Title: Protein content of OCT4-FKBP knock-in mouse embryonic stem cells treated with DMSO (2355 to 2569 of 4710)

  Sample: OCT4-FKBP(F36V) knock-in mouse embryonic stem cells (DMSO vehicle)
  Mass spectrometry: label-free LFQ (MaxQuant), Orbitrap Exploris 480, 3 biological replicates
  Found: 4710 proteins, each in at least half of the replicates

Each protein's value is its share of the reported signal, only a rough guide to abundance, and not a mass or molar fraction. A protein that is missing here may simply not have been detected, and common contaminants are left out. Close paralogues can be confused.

2355. Hdac4, Histone deacetylase 4 [Q6NZM9] | 52 ppm
2356. Zc3h11a, Zinc finger CCCH domain-containing protein 11A [Q6NZF1] | 52 ppm
2357. Ctdp1, RNA polymerase II subunit A C-terminal domain phosphatase [Q7TSG2] | 52 ppm
2358. Bub1b, Mitotic checkpoint serine/threonine-protein kinase BUB1 beta [Q9Z1S0] | 52 ppm
2359. Spc25, Kinetochore protein Spc25 [Q3UA16] | 52 ppm
2360. Rprd1b, Regulation of nuclear pre-mRNA domain-containing protein 1B [Q9CSU0] | 52 ppm
2361. Tsg101, Tumor susceptibility gene 101 protein [Q61187] | 52 ppm
2362. Arih2, E3 ubiquitin-protein ligase ARIH2 [Q9Z1K6] | 52 ppm
2363. Pgrmc2, Membrane-associated progesterone receptor component 2 [Q80UU9] | 51 ppm
2364. Wdr82, WD repeat-containing protein 82 [Q8BFQ4] | 51 ppm
2365. Rheb, GTP-binding protein Rheb [Q921J2] | 51 ppm
2366. Xpot, Exportin-T [Q9CRT8] | 51 ppm
2367. Prkci, Protein kinase C iota type [Q62074] | 51 ppm
2368. Gtf2a2, Transcription initiation factor IIA subunit 2 [Q80ZM7] | 51 ppm
2369. Cnot8, CCR4-NOT transcription complex subunit 8 [Q9D8X5] | 51 ppm
2370. Letm1, Mitochondrial proton/calcium exchanger protein [Q9Z2I0] | 51 ppm
2371. Clasp1, CLIP-associating protein 1 [Q80TV8] | 51 ppm
2372. Coq9, Ubiquinone biosynthesis protein COQ9, mitochondrial [Q8K1Z0] | 51 ppm
2373. Ncam1, Neural cell adhesion molecule 1 [P13595] | 51 ppm
2374. Herc4, Probable E3 ubiquitin-protein ligase HERC4 [Q6PAV2] | 51 ppm
2375. Palm3, Paralemmin-3 [A2TJV2] | 51 ppm
2376. Rnf17, RING finger protein 17 [Q99MV7] | 51 ppm
2377. Srprb, Signal recognition particle receptor subunit beta [P47758] | 51 ppm
2378. Lefty2, Left-right determination factor 2 [P57785] | 51 ppm
2379. Nup58, Nucleoporin p58/p45 [Q8R332] | 51 ppm
2380. Tfeb, Transcription factor EB [Q9R210] | 51 ppm
2381. E2f4, Transcription factor E2F4 [Q8R0K9] | 51 ppm
2382. Gemin6, Gem-associated protein 6 [Q9CX53] | 51 ppm
2383. Acsl1, Long-chain-fatty-acid--CoA ligase 1 [P41216] | 51 ppm
2384. Ndufb8, NADH dehydrogenase [ubiquinone] 1 beta subcomplex subunit 8, mitochondrial [Q9D6J5] | 51 ppm
2385. Pepd, Xaa-Pro dipeptidase [Q11136] | 51 ppm
2386. Pawr, PRKC apoptosis WT1 regulator protein [Q925B0] | 51 ppm
2387. Pafah1b2, Platelet-activating factor acetylhydrolase IB subunit alpha2 [Q61206] | 51 ppm
2388. Tle4, Transducin-like enhancer protein 4 [Q62441] | 51 ppm
2389. Fah, Fumarylacetoacetase [P35505] | 51 ppm
2390. Nln, Neurolysin, mitochondrial [Q91YP2] | 51 ppm
2391. Yy1, Transcriptional repressor protein YY1 [Q00899] | 51 ppm
2392. Orc3, Origin recognition complex subunit 3 [Q9JK30] | 51 ppm
2393. Zfpl1, Zinc finger protein-like 1 [Q9DB43] | 51 ppm
2394. Ugp2, UTP--glucose-1-phosphate uridylyltransferase [Q91ZJ5] | 51 ppm
2395. Irf2bpl, Probable E3 ubiquitin-protein ligase IRF2BPL [Q8K3X4] | 51 ppm
2396. Mre11, Double-strand break repair protein MRE11 [Q61216] | 51 ppm
2397. Sin3b, Paired amphipathic helix protein Sin3b [Q62141] | 51 ppm
2398. Tsfm, Elongation factor Ts, mitochondrial [Q9CZR8] | 50 ppm
2399. Exosc8, Exosome complex component RRP43 [Q9D753] | 50 ppm
2400. Spin1, Spindlin-1 [Q61142] | 50 ppm
2401. Elac2, Zinc phosphodiesterase ELAC protein 2 [Q80Y81] | 50 ppm
2402. Slc25a20, Mitochondrial carnitine/acylcarnitine carrier protein [Q9Z2Z6] | 50 ppm
2403. Nrf1, Nuclear respiratory factor 1 [Q9WU00] | 50 ppm
2404. Ppp1r18, Phostensin [Q8BQ30] | 50 ppm
2405. Sacm1l, Phosphatidylinositol-3-phosphatase SAC1 [Q9EP69] | 50 ppm
2406. Gfpt2, Glutamine--fructose-6-phosphate aminotransferase [isomerizing] 2 [Q9Z2Z9] | 50 ppm
2407. Trmt1, tRNA (guanine(26)-N(2))-dimethyltransferase [Q3TX08] | 50 ppm
2408. Pmm1, Phosphomannomutase 1 [O35621] | 50 ppm
2409. Srp9, Signal recognition particle 9 kDa protein [P49962] | 50 ppm
2410. Ing5, Inhibitor of growth protein 5 [Q9D8Y8] | 50 ppm
2411. Arih1, E3 ubiquitin-protein ligase ARIH1 [Q9Z1K5] | 50 ppm
2412. Erg28, Ergosterol biosynthetic protein 28 homolog [Q9ERY9] | 50 ppm
2413. Rcn2, Reticulocalbin-2 [Q8BP92] | 50 ppm
2414. Rbm7, RNA-binding protein 7 [Q9CQT2] | 50 ppm
2415. Mtmr7, Phosphatidylinositol-3-phosphate phosphatase MTMR7 [Q9Z2C9] | 50 ppm
2416. Pola1, DNA polymerase alpha catalytic subunit [P33609] | 50 ppm
2417. Cope, Coatomer subunit epsilon [O89079] | 50 ppm
2418. Ptcd3, Small ribosomal subunit protein mS39 [Q14C51] | 50 ppm
2419. Bccip, BRCA2 and CDKN1A-interacting protein [Q9CWI3] | 50 ppm
2420. Mrpl22, Large ribosomal subunit protein uL22m [Q8BU88] | 50 ppm
2421. Atp1b3, Sodium/potassium-transporting ATPase subunit beta-3 [P97370] | 50 ppm
2422. Chaf1b, Chromatin assembly factor 1 subunit B [Q9D0N7] | 50 ppm
2423. Prpf38b, Pre-mRNA-splicing factor 38B [Q80SY5] | 50 ppm
2424. Vac14, Protein VAC14 homolog [Q80WQ2] | 50 ppm
2425. Pdxdc1, Pyridoxal-dependent decarboxylase domain-containing protein 1 [Q99K01] | 50 ppm
2426. Mccc1, Methylcrotonoyl-CoA carboxylase subunit alpha, mitochondrial [Q99MR8] | 50 ppm
2427. Mrpl47, Large ribosomal subunit protein uL29m [Q8K2Y7] | 50 ppm
2428. Rex1bd, Required for excision 1-B domain-containing protein [Q9CYZ6] | 50 ppm
2429. Chmp1b1, Charged multivesicular body protein 1B1 [Q99LU0] | 50 ppm
2430. Rps19bp1, Active regulator of SIRT1 [Q8C6B9] | 50 ppm
2431. Tsen15, tRNA-splicing endonuclease subunit Sen15 [Q8R3W5] | 50 ppm
2432. Q3TQI7, Splicing factor C9orf78 homolog | 49 ppm
2433. Mrpl55, Large ribosomal subunit protein mL55 [Q9CZ83] | 49 ppm
2434. Frmd8, FERM domain-containing protein 8 [Q3UFK8] | 49 ppm
2435. Polr1b, DNA-directed RNA polymerase I subunit RPA2 [P70700] | 49 ppm
2436. Lsg1, Large subunit GTPase 1 homolog [Q3UM18] | 49 ppm
2437. Sumf2, Inactive C-alpha-formylglycine-generating enzyme 2 [Q8BPG6] | 49 ppm
2438. Gcdh, Glutaryl-CoA dehydrogenase, mitochondrial [Q60759] | 49 ppm
2439. Setx, Probable helicase senataxin [A2AKX3] | 49 ppm
2440. Dnaaf10, Dynein axonemal assembly factor 10 [Q8BGF3] | 49 ppm
2441. Rbbp5, Retinoblastoma-binding protein 5 [Q8BX09] | 49 ppm
2442. Gatad2b, Transcriptional repressor p66-beta [Q8VHR5] | 49 ppm
2443. Fnta, Protein farnesyltransferase/geranylgeranyltransferase type-1 subunit alpha [Q61239] | 49 ppm
2444. Rab5c, Ras-related protein Rab-5C [P35278] | 49 ppm
2445. Znf330, Zinc finger protein 330 [Q922H9] | 49 ppm
2446. Cpped1, Serine/threonine-protein phosphatase CPPED1 [Q8BFS6] | 49 ppm
2447. Mrpl43, Large ribosomal subunit protein mL43 [Q99N89] | 49 ppm
2448. Rbp1, Retinol-binding protein 1 [Q00915] | 49 ppm
2449. Tbc1d10b, TBC1 domain family member 10B [Q8BHL3] | 49 ppm
2450. Smad2, Mothers against decapentaplegic homolog 2 [Q62432] | 49 ppm
2451. Psmc3ip, Homologous-pairing protein 2 homolog [O35047] | 49 ppm
2452. Sparc, SPARC [P07214] | 49 ppm
2453. Scfd1, Sec1 family domain-containing protein 1 [Q8BRF7] | 49 ppm
2454. Ctbp1, C-terminal-binding protein 1 [O88712] | 49 ppm
2455. Rtf1, RNA polymerase-associated protein RTF1 homolog [A2AQ19] | 49 ppm
2456. Galnt2, Polypeptide N-acetylgalactosaminyltransferase 2 [Q6PB93] | 49 ppm
2457. Rnf181, E3 ubiquitin-protein ligase RNF181 [Q9CY62] | 49 ppm
2458. Osbpl8, Oxysterol-binding protein-related protein 8 [B9EJ86] | 49 ppm
2459. Crk, Adapter molecule crk [Q64010] | 49 ppm
2460. Cd2bp2, CD2 antigen cytoplasmic tail-binding protein 2 [Q9CWK3] | 49 ppm
2461. Fhl3, Four and a half LIM domains protein 3 [Q9R059] | 49 ppm
2462. Cwf19l1, CWF19-like protein 1 [Q8CI33] | 49 ppm
2463. Ndufv2, NADH dehydrogenase [ubiquinone] flavoprotein 2, mitochondrial [Q9D6J6] | 49 ppm
2464. Rbm4, RNA-binding protein 4 [Q8C7Q4] | 49 ppm
2465. Scamp2, Secretory carrier-associated membrane protein 2 [Q9ERN0] | 49 ppm
2466. Mpst, 3-mercaptopyruvate sulfurtransferase [Q99J99] | 49 ppm
2467. Srfbp1, Serum response factor-binding protein 1 [Q9CZ91] | 49 ppm
2468. Mrpl27, Large ribosomal subunit protein bL27m [Q99N92] | 48 ppm
2469. Shroom3, Protein Shroom3 [Q9QXN0] | 48 ppm
2470. Melk, Maternal embryonic leucine zipper kinase [Q61846] | 48 ppm
2471. Larp4b, La-related protein 4B [Q6A0A2] | 48 ppm
2472. Tfip11, Tuftelin-interacting protein 11 [Q9ERA6] | 48 ppm
2473. Cmc2, COX assembly mitochondrial protein 2 homolog [Q8K199] | 48 ppm
2474. Hdac6, Protein deacetylase HDAC6 [Q9Z2V5] | 48 ppm
2475. Atl3, Atlastin-3 [Q91YH5] | 48 ppm
2476. Pde12, 2',5'-phosphodiesterase 12 [Q3TIU4] | 48 ppm
2477. Rab4a, Ras-related protein Rab-4A [P56371] | 48 ppm
2478. Rbm33, RNA-binding protein 33 [Q9CXK9] | 48 ppm
2479. Cog5, Conserved oligomeric Golgi complex subunit 5 [Q8C0L8] | 48 ppm
2480. Lmna, Prelamin-A/C [P48678] | 48 ppm
2481. Ndufs4, NADH dehydrogenase [ubiquinone] iron-sulfur protein 4, mitochondrial [Q9CXZ1] | 48 ppm
2482. Cdk5rap3, CDK5 regulatory subunit-associated protein 3 [Q99LM2] | 48 ppm
2483. Hectd1, E3 ubiquitin-protein ligase HECTD1 [Q69ZR2] | 48 ppm
2484. Bcam, Basal cell adhesion molecule [Q9R069] | 48 ppm
2485. P4ha1, Prolyl 4-hydroxylase subunit alpha-1 [Q60715] | 48 ppm
2486. Mrpl2, Large ribosomal subunit protein uL2m [Q9D773] | 48 ppm
2487. Naa40, N-alpha-acetyltransferase 40 [Q8VE10] | 48 ppm
2488. Ddx52, Probable ATP-dependent RNA helicase DDX52 [Q8K301] | 48 ppm
2489. Fnbp4, Formin-binding protein 4 [Q6ZQ03] | 48 ppm
2490. Kif20a, Kinesin-like protein KIF20A [P97329] | 48 ppm
2491. Acaa2, 3-ketoacyl-CoA thiolase, mitochondrial [Q8BWT1] | 48 ppm
2492. Pam16, Mitochondrial import inner membrane translocase subunit TIM16 [Q9CQV1] | 48 ppm
2493. Kif2a, Kinesin-like protein KIF2A [P28740] | 47 ppm
2494. Bri3bp, BRI3-binding protein [Q8BXV2] | 47 ppm
2495. Sh3glb1, Endophilin-B1 [Q9JK48] | 47 ppm
2496. Mak16, Protein MAK16 homolog [Q8BGS0] | 47 ppm
2497. Dbr1, Lariat debranching enzyme [Q923B1] | 47 ppm
2498. Cdc45, Cell division control protein 45 homolog [Q9Z1X9] | 47 ppm
2499. Wfdc2, WAP four-disulfide core domain protein 2 [Q9DAU7] | 47 ppm
2500. Trappc3, Trafficking protein particle complex subunit 3 [O55013] | 47 ppm
2501. Mtx1, Metaxin-1 [P47802] | 47 ppm
2502. Napg, Gamma-soluble NSF attachment protein [Q9CWZ7] | 47 ppm
2503. Ndufs5, NADH dehydrogenase [ubiquinone] iron-sulfur protein 5 [Q99LY9] | 47 ppm
2504. Itpr1, Inositol 1,4,5-trisphosphate-gated calcium channel ITPR1 [P11881] | 47 ppm
2505. Gapvd1, GTPase-activating protein and VPS9 domain-containing protein 1 [Q6PAR5] | 47 ppm
2506. Scaf4, SR-related and CTD-associated factor 4 [Q7TSH6] | 47 ppm
2507. Cdca3, Cell division cycle-associated protein 3 [Q99M54] | 47 ppm
2508. Prc1, Protein regulator of cytokinesis 1 [Q99K43] | 47 ppm
2509. Gclc, Glutamate--cysteine ligase catalytic subunit [P97494] | 47 ppm
2510. Exosc3, Exosome complex component RRP40 [Q7TQK4] | 47 ppm
2511. Mrpl48, Large ribosomal subunit protein mL48 [Q8JZS9] | 47 ppm
2512. Yars2, Tyrosine--tRNA ligase, mitochondrial [Q8BYL4] | 47 ppm
2513. Tmem209, Transmembrane protein 209 [Q8BRG8] | 47 ppm
2514. Lsm14a, Protein LSM14 homolog A [Q8K2F8] | 47 ppm
2515. Samhd1, Deoxynucleoside triphosphate triphosphohydrolase SAMHD1 [Q60710] | 47 ppm
2516. Noc4l, Nucleolar complex protein 4 homolog [Q8BHY2] | 47 ppm
2517. Mfge8, Lactadherin [P21956] | 47 ppm
2518. Zfand1, AN1-type zinc finger protein 1 [Q8BFR6] | 47 ppm
2519. Znf281, Zinc finger protein 281 [Q99LI5] | 47 ppm
2520. Iqgap2, Ras GTPase-activating-like protein IQGAP2 [Q3UQ44] | 47 ppm
2521. Slc39a7, Zinc transporter SLC39A7 [Q31125] | 47 ppm
2522. Naa35, N-alpha-acetyltransferase 35, NatC auxiliary subunit [Q6PHQ8] | 47 ppm
2523. Aldh6a1, Methylmalonate-semialdehyde/malonate-semialdehyde dehydrogenase [acylating], mitochondrial [Q9EQ20] | 47 ppm
2524. Bola3, BolA-like protein 3 [Q8CEI1] | 47 ppm
2525. Nfs1, Cysteine desulfurase [Q9Z1J3] | 47 ppm
2526. Thoc5, THO complex subunit 5 homolog [Q8BKT7] | 46 ppm
2527. Timeless, Protein timeless homolog [Q9R1X4] | 46 ppm
2528. Nt5c3b, 7-methylguanosine phosphate-specific 5'-nucleotidase [Q3UFY7] | 46 ppm
2529. Rpap1, RNA polymerase II-associated protein 1 [Q80TE0] | 46 ppm
2530. Atp6v0d1, V-type proton ATPase subunit d 1 [P51863] | 46 ppm
2531. Exoc4, Exocyst complex component 4 [O35382] | 46 ppm
2532. Fam114a2, Protein FAM114A2 [Q8VE88] | 46 ppm
2533. Ociad1, OCIA domain-containing protein 1 [Q9CRD0] | 46 ppm
2534. Mrpl51, Large ribosomal subunit protein mL51 [Q9CPY1] | 46 ppm
2535. Fads1, Acyl-CoA (8-3)-desaturase [Q920L1] | 46 ppm
2536. Cd151, CD151 antigen [O35566] | 46 ppm
2537. Dcaf8, DDB1- and CUL4-associated factor 8 [Q8N7N5] | 46 ppm
2538. Aup1, Lipid droplet-regulating VLDL assembly factor AUP1 [P70295] | 46 ppm
2539. Tmem33, Transmembrane protein 33 [Q9CR67] | 46 ppm
2540. Pycard, Apoptosis-associated speck-like protein containing a CARD [Q9EPB4] | 46 ppm
2541. Prim2, DNA primase large subunit [P33610] | 46 ppm
2542. Mettl2, tRNA N(3)-cytidine methyltransferase METTL2 [Q8BMK1] | 46 ppm
2543. Mrpl9, Large ribosomal subunit protein bL9m [Q99N94] | 46 ppm
2544. Abt1, Activator of basal transcription 1 [Q9QYL7] | 46 ppm
2545. Papola, Poly(A) polymerase alpha [Q61183] | 46 ppm
2546. Enoph1, Enolase-phosphatase E1 [Q8BGB7] | 46 ppm
2547. Pals2, Protein PALS2 [Q9JLB0] | 46 ppm
2548. Ppil4, Peptidyl-prolyl cis-trans isomerase-like 4 [Q9CXG3] | 46 ppm
2549. Jpt1, Jupiter microtubule associated homolog 1 [P97825] | 46 ppm
2550. Sema4d, Semaphorin-4D [O09126] | 46 ppm
2551. Nudt9, ADP-ribose pyrophosphatase, mitochondrial [Q8BVU5] | 46 ppm
2552. Cfl2, Cofilin-2 [P45591] | 46 ppm
2553. Xrcc1, DNA repair protein XRCC1 [Q60596] | 46 ppm
2554. Acyp1, Acylphosphatase-1 [P56376] | 45 ppm
2555. Tasor, Protein TASOR [Q69ZR9] | 45 ppm
2556. Ppp2r2d, Serine/threonine-protein phosphatase 2A 55 kDa regulatory subunit B delta isoform [Q925E7] | 45 ppm
2557. Pdk3, [Pyruvate dehydrogenase (acetyl-transferring)] kinase isozyme 3, mitochondrial [Q922H2] | 45 ppm
2558. Atxn2, Ataxin-2 [O70305] | 45 ppm
2559. Nosip, Nitric oxide synthase-interacting protein [Q9D6T0] | 45 ppm
2560. Brd3, Bromodomain-containing protein 3 [Q8K2F0] | 45 ppm
2561. Usp4, Ubiquitin carboxyl-terminal hydrolase 4 [P35123] | 45 ppm
2562. Mkrn2, E3 ubiquitin-protein ligase makorin-2 [Q9ERV1] | 45 ppm
2563. Gnl3l, Guanine nucleotide-binding protein-like 3-like protein [Q6PGG6] | 45 ppm
2564. Tubb6, Tubulin beta-6 chain [Q922F4] | 45 ppm
2565. Nanp, N-acylneuraminate-9-phosphatase [Q9CPT3] | 45 ppm
2566. Dhrs7b, Dehydrogenase/reductase SDR family member 7B [Q99J47] | 45 ppm
2567. Ccnt1, Cyclin-T1 [Q9QWV9] | 45 ppm
2568. Lsm12, Protein LSM12 [Q9D0R8] | 45 ppm
2569. Ltv1, Protein LTV1 homolog [Q6NSQ7] | 45 ppm